**ENO1 (Enolase 1, chloroplastic) in Arabidopsis thaliana**

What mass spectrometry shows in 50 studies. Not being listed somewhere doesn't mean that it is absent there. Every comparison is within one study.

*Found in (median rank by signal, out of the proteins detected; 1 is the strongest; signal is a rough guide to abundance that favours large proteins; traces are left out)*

* cell suspension culture | rank 320 of 4800 (1 study)
* dry seed | rank 310 of 2800 (1 study)
* seed | rank 230 of 1400 (3 studies, 230 to 340)
* root | rank 440 of 4800 (7 studies, 130 to 550)
* cultured cells | rank 400 of 3500 (3 studies, 360 to 660)
* mature pollen | rank 730 of 3700 (1 study)
* seedling | rank 930 of 4000 (19 studies, middle half 730 to 1300)
* shoot | rank 1700 of 5200 (4 studies, 880 to 2200)
* leaf | rank 1300 of 3000 (5 studies, 1100 to 1900)
* seedling (Arabidopsis thaliana with Actinacidiphila bryophytorum) | rank 1200 of 2400 (1 study)
* seedling (Arabidopsis thaliana with Actinacidiphila cocklensis) | rank 1300 of 2400 (1 study)
* rosette | rank 1900 of 4000 (2 studies, 1600 to 2300)
* whole plant | rank 2800 of 4600 (5 studies, 450 to 4300)

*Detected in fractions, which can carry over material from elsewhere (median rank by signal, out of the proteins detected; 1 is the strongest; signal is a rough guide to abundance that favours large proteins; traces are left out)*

* seed, polysomes | rank 230 of 5300 (1 study)
* cell suspension culture, soluble fraction | rank 320 of 6000 (1 study)
* seed, monosomes | rank 370 of 6300 (1 study)
* hypocotyl, cytosol | rank 260 of 2900 (1 study)

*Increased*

* rosette leaves of hydroponically grown Arabidopsis thaliana Col-0 plants | iron deficiency vs control | 1.7× (n=4)
* seeds of Arabidopsis thaliana accession Cvi-0 vs seeds of Arabidopsis thaliana accession Col-0 | Cvi-0 vs Col-0, imbibed seeds, monosomal fraction | 2.7× (n=3)
* seeds of Arabidopsis thaliana accession Cvi-0 vs seeds of Arabidopsis thaliana accession Col-0 | Cvi-0 vs Col-0, imbibed seeds, polysomal fraction | 3.3× (n=3)
* Arabidopsis thaliana Col-0 plants | nitrogen starvation vs control with nitrogen | 1.6× (n=4)
* Arabidopsis thaliana plants | nitrogen starvation vs control with nitrogen, in atg5 knockout | 1.6× (n=4)

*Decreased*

* seeds of Arabidopsis thaliana Col-0 | 48 h vs 26 h after imbibition | 1.9× (n=3)
* seeds of Arabidopsis thaliana Col-0 | 72 h vs 48 h after imbibition | 1.5× (n=3)
* seeds of Arabidopsis thaliana accession Col-0 | imbibed (48 h) vs after-ripened seeds, monosomal fraction | 3.2× (n=3)
* seeds of Arabidopsis thaliana accession Col-0 | imbibed (48 h) vs freshly harvested seeds, polysomal fraction | 7.5× (n=3)